Title: BCR BCR activator of RhoGEF and GTPase in Sus scrofa [A0A287AIC4]

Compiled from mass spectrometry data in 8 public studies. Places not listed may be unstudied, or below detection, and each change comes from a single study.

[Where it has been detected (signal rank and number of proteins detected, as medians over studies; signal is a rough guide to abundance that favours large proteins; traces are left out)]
caudate nucleus: rank 830 of 5100 (1 study)
pancreas: rank 2400 of 6900 (1 study)
cerebral cortex: rank 2300 of 4600 (1 study)
pancreatic ductal organoids: rank 3100 of 8300 (1 study)
granulosa cells: rank 2100 of 3100 (1 study)
jejunum: rank 2200 of 3500 (1 study)
pituitary gland: rank 3100 of 6400 (1 study)
endometrium: rank 3500 of 5100 (1 study)
anterior pituitary cells: rank 4000 of 6400 (1 study)